== Canis lupus Charged multivesicular body protein 6 (CHMP6) ==

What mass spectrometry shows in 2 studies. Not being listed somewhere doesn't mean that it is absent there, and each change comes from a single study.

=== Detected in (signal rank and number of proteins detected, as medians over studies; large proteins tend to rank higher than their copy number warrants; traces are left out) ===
  endothelial colony-forming cells	rank 2300 of 7200 (1 study)

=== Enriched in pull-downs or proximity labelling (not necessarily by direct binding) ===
  claudin 11 pull-down vs GFP alone [anti-GFP pull-downs from MDCK-C7 cells expressing tagged human claudins or GFP]: 2.1× (n=4)
  claudin 14 pull-down vs GFP alone [anti-GFP pull-downs from MDCK-C7 cells expressing tagged human claudins or GFP]: quantified only in Claudin 14 (n=4)